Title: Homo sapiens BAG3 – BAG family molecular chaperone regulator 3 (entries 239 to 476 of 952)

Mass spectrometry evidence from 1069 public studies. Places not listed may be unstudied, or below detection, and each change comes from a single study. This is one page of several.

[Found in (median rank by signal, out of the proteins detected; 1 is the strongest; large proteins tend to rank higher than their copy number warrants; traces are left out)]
SK-OV-3 cells: #1100 of 3400 (6 studies, 610 to 2700)
kidney endothelial cells: #1800 of 8500 (1 study)
liver endothelial cells: #1800 of 8400 (1 study)
low-grade serous ovarian carcinoma cell lines: #1500 of 5500 (1 study)
SUIT-2 cells: #980 of 2500 (1 study)
GP2d cells: #1600 of 6200 (1 study)
liver spheroids: #1500 of 5900 (1 study)
AC16 cells: #1600 of 6500 (2 studies, 1400 to 1700)
VL-17A cells: #1500 of 6100 (1 study)
pancreatic tumor: #1700 of 7600 (3 studies, 1500 to 2200)
MEL202 R625G-DEG cells: #1800 of 7900 (1 study)
podocytes: #1100 of 2900 (1 study)
pheochromocytoma cells: #1200 of 3600 (1 study)
H1299 cells: #1700 of 7300 (3 studies, 1200 to 2200)
Huh7 cells: #1700 of 7400 (9 studies, middle half 1500 to 2200)
T24 cells: #1500 of 5700 (3 studies, 1400 to 1900)
A1847 cells: #1300 of 4400 (1 study)
cardiac endothelial cells: #1900 of 8400 (1 study)
subcutaneous adipose tissue: #1300 of 3900 (3 studies, 920 to 1700)
aortic endothelial cells: #1600 of 6100 (2 studies, 1200 to 2000)
SK-MEL-147 cells: #1800 of 8000 (1 study)
cultured cancer cells: #1900 of 8300 (1 study)
lung endothelial cells: #1900 of 8500 (1 study)
visceral adipose tissue: #990 of 2400 (2 studies, 850 to 1100)
trophoblast stem cells: #1500 of 5200 (2 studies, 590 to 2400)
A549 cells: #1600 of 6200 (27 studies, middle half 1100 to 2000)
ARPE-19 cells: #1700 of 6600 (2 studies, 1600 to 1700)
pericytes: #1700 of 6500 (1 study)
brain endothelial cells: #1900 of 8500 (1 study)
kidney tubulointerstitium: #1700 of 6800 (1 study)
MIA PaCa-2 cells: #1600 of 5600 (10 studies, middle half 1100 to 2000)
colon cancer cells: #1600 of 6100 (1 study)
HCA2 fibroblasts: #930 of 2000 (1 study)
Huh7 cells (Homo sapiens with MERS coronavirus): #1700 of 6900 (1 study)
MDA-MB-231 cells: #1400 of 4500 (37 studies, middle half 1100 to 1800)
A549-ACE2 cells (Homo sapiens with Severe acute respiratory syndrome coronavirus 2): #1600 of 5700 (3 studies, 790 to 1800)
EGI-1 cells: #1600 of 5800 (1 study)
SK-MEL-239 cells: #1500 of 4700 (1 study)
Tig120 fibroblasts: #1300 of 3500 (1 study)
articular chondrocytes: #1800 of 7200 (1 study)
pleura: #1600 of 5500 (1 study)
cancer cell lines: #1800 of 6900 (2 studies, 1200 to 2400)
H1792 cells: #1200 of 2900 (1 study)
craniopharyngioma: #1300 of 3600 (1 study)
cardiac microtissue: #1300 of 3300 (1 study)
QBI-293 cells: #1800 of 7000 (1 study)
OECM-1 cells: #1800 of 6700 (1 study)
lymph node perfusate: #850 of 1500 (1 study)
pancreatic stellate cells: #1100 of 2600 (2 studies, 670 to 1600)
PC-3 cells: #1800 of 6600 (8 studies, middle half 880 to 2600)
H4 neuroglioma cells: #1300 of 3500 (1 study)
adipose-derived stem cells: #1200 of 3100 (1 study)
skin: #1400 of 3700 (7 studies, 600 to 2500)
RPMI 8226 cells: #1600 of 4900 (1 study)
BT-549 cells: #1700 of 5900 (4 studies, 1100 to 2000)
aortic valve: #1400 of 3800 (1 study)
carotid atherosclerotic plaque: #1200 of 3000 (2 studies, 630 to 1800)
KGN cells: #1400 of 4100 (3 studies, 1300 to 1700)
cortical organoids: #1600 of 4900 (2 studies, 1300 to 1900)
tumor interstitial fluid: #1100 of 2200 (1 study)
C-28/I2 cells: #1400 of 3800 (1 study)
H1944 cells: #1200 of 2700 (1 study)
THP-1 macrophages: #1700 of 5500 (7 studies, 1200 to 3800)
neuroblastoma cells: #1400 of 3800 (1 study)
LX-2 cells: #2000 of 7300 (2 studies, 1700 to 2200)
WM-266-4 cells: #1100 of 2500 (1 study)
NCI-H2030 cells: #1700 of 5600 (2 studies, 1600 to 1800)
endothelial cells: #1500 of 4300 (1 study)
A2780 cells: #2000 of 7300 (3 studies, 1000 to 2300)
amnion: #1100 of 2100 (1 study)
NCI-H929 cells: #2100 of 8500 (1 study)
melanoma: #2000 of 7300 (3 studies, 840 to 3000)
testis: #1800 of 5700 (1 study)
endothelial colony forming cells: #2100 of 8300 (1 study)
A549-ACE2 cells: #1800 of 5700 (3 studies, 860 to 2000)
white matter: #1300 of 3100 (4 studies, 590 to 2300)
SU.86.86 cells: #2100 of 7900 (1 study)
glioma stem cells: #2200 of 8500 (2 studies, 2100 to 2200)
olfactory neuroepithelial cells: #1300 of 2900 (1 study)
gingival crevicular fluid (Homo sapiens with microbial community): #1200 of 2500 (1 study)
MDA-MB-415 cells: #1500 of 4000 (1 study)
embryoid bodies: #2000 of 7200 (1 study)
thoracic aorta: #2000 of 6800 (1 study)
mitral valve: #1300 of 3000 (1 study)
paraganglioma: #1400 of 3500 (1 study)
RD cells (Homo sapiens with Enterovirus A71): #1200 of 2600 (1 study)
OV81.2 cells: #2000 of 7200 (1 study)
BLM cells: #2100 of 7700 (1 study)
Huh7 cells (Homo sapiens with SARS coronavirus): #1900 of 6500 (1 study)
Huh1 cells: #1800 of 5900 (2 studies, 1500 to 2200)
22Rv1 cells: #1700 of 5200 (7 studies, 780 to 4500)
THP-1 cells (Homo sapiens with Mycobacterium marinum): #1300 of 3100 (1 study)
SCaBER cells: #1800 of 5400 (1 study)
A431 cells: #2200 of 7900 (3 studies, 1400 to 2900)
pancreatic islets: #1800 of 5200 (2 studies, 500 to 3000)
brainstem: #1600 of 4000 (1 study)
substantia nigra: #1700 of 5000 (2 studies, 1700 to 1800)
endometrial stromal cells: #870 of 1300 (1 study)
umbilical vein endothelial cells: #1800 of 5400 (5 studies, 540 to 2200)
epidermal keratinocytes: #1300 of 2600 (2 studies, 860 to 1600)
high-grade glioma: #1700 of 4600 (1 study)
metastatic pancreatic ductal adenocarcinoma tumor: #2100 of 7000 (1 study)
spleen: #1400 of 3200 (1 study)
HCT-15 cells: #1900 of 5900 (2 studies, 520 to 3300)
pancreatic duct-like organoids: #1800 of 5000 (2 studies, 1700 to 1800)
premotor cortex: #1500 of 3700 (1 study)
iPSC-derived astrocytes: #2100 of 6800 (4 studies, 1300 to 2800)
glomerulus: #1400 of 2900 (2 studies, 1200 to 1600)
hepatocyte-like cells: #1400 of 3300 (1 study)
T47D cells: #1600 of 4300 (8 studies, middle half 1500 to 2000)
kidney tubules: #1800 of 5000 (1 study)
AGS cells: #1800 of 5300 (3 studies, 1600 to 2000)
trigeminal ganglion: #1200 of 2300 (1 study)
CA1 region of hippocampus: #1900 of 5300 (1 study)
cervical squamous cell carcinoma cells: #2000 of 6300 (1 study)
breast: #2100 of 6600 (2 studies)
SNU-387 cells: #2000 of 6300 (2 studies, 1100 to 3000)
retina: #1600 of 4100 (2 studies, 1400 to 1800)
HEK293T cells: #1900 of 5500 (38 studies, middle half 1400 to 2400)
anus: #1300 of 2600 (1 study)
hepatic progenitor cells: #1500 of 3400 (1 study)
QH cells: #1500 of 3500 (1 study)
brain: #1700 of 4500 (4 studies, 720 to 2200)
OVCAR-3 cells: #2200 of 7300 (3 studies, 770 to 3100)
prefrontal cortex: #1900 of 5100 (2 studies, 380 to 3400)
UMRC-2 cells: #1300 of 2400 (1 study)
breast tumor: #1700 of 3900 (6 studies, 1300 to 2900)
adrenal gland: #2200 of 6900 (2 studies, 2000 to 2400)
tumor pericytes: #2000 of 5600 (1 study)
motor cortex: #1500 of 3000 (1 study)
MDA-MB-231-LM2 cells: #2000 of 5600 (1 study)
HepaRG cells: #1300 of 2300 (2 studies)
bladder cancer cell lines: #1900 of 4900 (1 study)
oral squamous cell carcinoma: #1800 of 4600 (1 study)
intestine: #1300 of 2200 (1 study)
HPAF-II cells: #1900 of 4900 (1 study)
lung: #1700 of 3900 (8 studies, middle half 1200 to 2100)
PL45 cells: #1400 of 2500 (1 study)
stem cell-derived cardiomyocyte aggregates: #1800 of 4000 (1 study)
appendix: #1300 of 2000 (1 study)
breast cell lines: #1400 of 2300 (1 study)
A549-hACE2 cells (Homo sapiens with Severe acute respiratory syndrome coronavirus 2): #2300 of 6700 (1 study)
Hs 578T cells: #2100 of 5600 (2 studies, 1600 to 2600)
MO3.13 cells: #1200 of 1700 (1 study)
SK-N-SH cells (Homo sapiens with Severe acute respiratory syndrome coronavirus 2): #1900 of 4600 (1 study)
HT-1080 cells: #2000 of 5000 (5 studies, 1200 to 2600)
prostate cancer cells: #2400 of 7100 (3 studies, 630 to 2900)
tear fluid: #1600 of 3100 (3 studies, 1500 to 1900)
MCF10A cells: #1900 of 4500 (10 studies, middle half 1500 to 2500)
EBC-1 cells: #2000 of 5000 (2 studies, 1600 to 2500)
ovarian tumor: #2400 of 7300 (3 studies, 2300 to 4300)
right ventricle myocardium: #1500 of 2600 (1 study)
SKM-1 cells: #2200 of 6000 (1 study)
HEK293 cells: #2300 of 6400 (39 studies, middle half 1800 to 3100)
NT2 cells: #2200 of 6100 (2 studies, 1400 to 3000)
HT-29 cells: #2500 of 7500 (5 studies, 1900 to 4300)
dermal microvascular endothelial cells: #2400 of 6700 (2 studies, 1600 to 3100)
Patu-T cells: #1500 of 2800 (1 study)
THP-1 cells: #2000 of 4800 (10 studies, middle half 1400 to 2600)
HFE145 cells: #1400 of 2400 (1 study)
infrarenal aorta: #1400 of 2300 (1 study)
BJ fibroblasts: #1400 of 2500 (1 study)
bone marrow mesenchymal progenitor cells: #1700 of 3500 (1 study)
143B cells: #2000 of 4500 (1 study)
MDA-MB-468 cells: #2400 of 6700 (3 studies, 2100 to 3500)
HPAC cells: #1900 of 4300 (2 studies, 1600 to 2200)
SK-BR-3 cells: #2200 of 5700 (2 studies, 1100 to 3300)
SiHa cells (Homo sapiens with Human papillomavirus type 16): #1800 of 3900 (1 study)
KBM-7 cells: #2600 of 7500 (1 study)
ABC-1 cells: #1700 of 3300 (1 study)
T-REx-293 cells: #2500 of 7100 (2 studies, 2000 to 3000)
Caco-2 cells (Homo sapiens with Severe acute respiratory syndrome coronavirus 2): #2100 of 5100 (4 studies, 1700 to 3000)
uterine fluid: #1500 of 2400 (1 study)
H1688 cells: #1400 of 2200 (1 study)
pancreatic stroma: #2200 of 5300 (1 study)
A549-hACE2 cells: #2400 of 6700 (1 study)
nasal epithelium ALI culture (Homo sapiens with Severe acute respiratory syndrome coronavirus 2): #2000 of 4300 (1 study)
OCI-AML5 cells: #2300 of 5900 (1 study)
lung tumor: #2100 of 4700 (5 studies, 1600 to 3600)
nasal epithelium ALI culture: #2000 of 4300 (1 study)
perirhinal cortex: #2100 of 4900 (1 study)
HUVEC-CS cells: #2300 of 5900 (1 study)
colorectal cancer organoids: #2400 of 6300 (2 studies, 2000 to 2800)
cerebellum: #1700 of 3300 (3 studies, 1500 to 1800)
CFPAC-1 cells: #1400 of 2100 (1 study)
HEK293 Flp-In cells: #2800 of 8400 (1 study)
Huh7 xenograft tumor (Homo sapiens with Mus musculus): #2000 of 4400 (1 study)
prostate: #1500 of 2500 (3 studies, 1500 to 4300)
carotid artery: #1400 of 2200 (1 study)
HCC1937 cells: #2000 of 4100 (1 study)
temporal lobe: #1900 of 3800 (1 study)
cancer-associated fibroblasts: #2500 of 6700 (2 studies, 630 to 4400)
SK-MEL-2 cells: #2500 of 6600 (1 study)
kidney cortex: #2100 of 4600 (2 studies, 1700 to 2600)
retinal pigment epithelium: #2600 of 7100 (1 study)
iPSC-derived astrocytes (Homo sapiens with JC polyomavirus): #2700 of 7600 (1 study)
lung microvascular endothelial cells: #2100 of 4600 (1 study)
HMC3 cells: #2800 of 8100 (2 studies, 2500 to 3200)
pancreatic neuroendocrine neoplasm: #2600 of 7000 (1 study)
UT-7 cells: #2400 of 5900 (1 study)
NCI-H23 cells: #2300 of 5400 (2 studies, 1100 to 3500)
BT-20 cells: #2400 of 6000 (2 studies, 2300 to 2600)
LS1034 cells: #2800 of 7900 (1 study)
tonsil: #2200 of 5000 (1 study)
ovarian clear cell carcinoma cells: #2500 of 6100 (1 study)
kidney: #1900 of 3600 (6 studies, 350 to 2100)
iris: #1700 of 2800 (1 study)
K562 cells: #2600 of 6500 (18 studies, middle half 2100 to 3300)
dentate gyrus: #2300 of 4900 (1 study)
OVCAR-8 cells: #2600 of 6300 (2 studies, 2300 to 2900)
gastric cancer cell lines: #2800 of 7500 (1 study)
ES-2 cells: #2300 of 4800 (1 study)
iPSC-derived cardiac cells: #2700 of 6800 (1 study)
frontal cortex: #2100 of 3900 (4 studies, 1700 to 3100)
adipocytes: #2000 of 3700 (2 studies, 1900 to 2100)
LN-18 cells: #1600 of 2300 (1 study)
colon: #2300 of 4600 (4 studies, 390 to 3100)
Expi293F cells: #1900 of 3400 (1 study)
OMM2.5 cells: #1900 of 3400 (1 study)
NT2-D1 cells: #2300 of 4800 (1 study)
naive T cells: #2500 of 5400 (1 study)
UPMM2 cells: #1800 of 3000 (1 study)
iPSC-derived neuronal cells: #3000 of 7600 (1 study)
SW48 cells: #2000 of 3400 (1 study)
entorhinal cortex: #2400 of 4800 (1 study)
imBMEP-A cells: #2000 of 3500 (1 study)
RMG-1 cells: #1700 of 2500 (1 study)
SK-N-SH cells (Homo sapiens with West Nile virus): #2000 of 3200 (1 study)
exocrine pancreas parenchyma: #2600 of 5900 (1 study)
cytotrophoblast progenitor cells: #1900 of 2900 (1 study)
colorectal tumor: #2700 of 6100 (3 studies, 1800 to 2800)
neural stem cells: #3200 of 8400 (2 studies, 1600 to 4700)
colon mucosa: #2200 of 4200 (3 studies, 1300 to 2400)
COR-L24 cells: #3200 of 8500 (1 study)
colon goblet cells: #2900 of 6800 (1 study)
NLF cells: #2100 of 3600 (1 study)
Huh7 cells (Homo sapiens with Severe acute respiratory syndrome coronavirus 2): #2700 of 5900 (2 studies, 1200 to 4100)
cerebral cortex: #2600 of 5500 (2 studies, 2300 to 3000)